## rfbC (dTDP-4-dehydrorhamnose 3,5-epimerase) in Escherichia coli

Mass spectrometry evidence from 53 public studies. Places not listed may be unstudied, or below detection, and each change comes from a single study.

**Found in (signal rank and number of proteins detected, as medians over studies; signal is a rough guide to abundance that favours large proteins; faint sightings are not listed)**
cultured cells (Escherichia coli with Escherichia phage hildybeyeler): rank 720 of 2400 (1 study)
cultured cells (Escherichia coli with Escherichia virus T7): rank 780 of 2700 (1 study)
cultured cells: rank 780 of 1900 (42 studies, middle half 630 to 990)
adhered cells: rank 600 of 1000 (1 study)
cultured cells (Escherichia coli with Eggerthella lenta): rank 720 of 1300 (1 study)
biofilm: rank 1000 of 2100 (2 studies, 940 to 1100)

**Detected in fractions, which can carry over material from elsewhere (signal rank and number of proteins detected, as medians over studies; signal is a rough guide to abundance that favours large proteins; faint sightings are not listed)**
cultured cells, insoluble fraction: rank 200 of 1100 (1 study)
cultured cells, soluble fraction: rank 470 of 2100 (1 study)

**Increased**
hfq deletion vs wild type, in Escherichia coli K-12 MG1655 cells grown in Gutnick minimal medium and nitrogen-starved for 24 h: 2.3× (n=3)
lon E240K suppressor vs rnpA49 parent, both at 40 C, in Escherichia coli K-12 MG1655 cultures: 1.5× (n=2)
5x rnpA49 amplification vs rnpA49 parent, both at 40 C, in Escherichia coli K-12 MG1655 cultures: 1.4× (n=2)
evolved K4Me1 vs K4e parental strain, in engineered formatotrophic Escherichia coli K4 strains: 2.1× (n=3)
evolved K4Me2 vs K4e parental strain, in engineered formatotrophic Escherichia coli K4 strains: 2.3× (n=3)
glucose plus casamino acids vs glucose only, argR deletion, in Escherichia coli BW25113 cells grown in M9 minimal medium: 2× (n=3)

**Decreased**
editing-deficient IleRS vs wild-type IleRS, both with clpB deletion and valine added, in Escherichia coli K-12 cells: 2.1× (n=4)
editing-deficient IleRS vs wild-type IleRS, both with clpB deletion and norvaline added, in Escherichia coli K-12 cells: 2.6× (n=4)
valine added vs no addition, editing-deficient IleRS with clpB deletion, in Escherichia coli K-12 cells: 2.4× (n=4)
norvaline added vs no addition, editing-deficient IleRS with clpB deletion, in Escherichia coli K-12 cells: 2.9× (n=4); this study has 2 more such comparisons
fur deletion vs wild type, anaerobic growth, in Escherichia coli K-12 MG1655 cells grown in MOPS glucose minimal medium: 1.6× (n=3)
rpoB H526Y mutant vs wild type, in Escherichia coli MG1655 cultures grown to mid-log phase: 2.7× (n=3)
sdsR deletion vs wild type, in Escherichia coli K-12 MG1655 cells grown in Gutnick minimal medium and nitrogen-starved for 24 h: 1.8× (n=3)

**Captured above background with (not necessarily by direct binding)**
PL5 probe enrichment vs DMSO, in probe-labelled proteins enriched from live Escherichia coli K12 ΔpdxJ cells: 2.4× (n=3)
PL10 probe enrichment vs DMSO, in probe-labelled proteins enriched from live Escherichia coli K12 ΔpdxJ cells: 3.2× (n=3)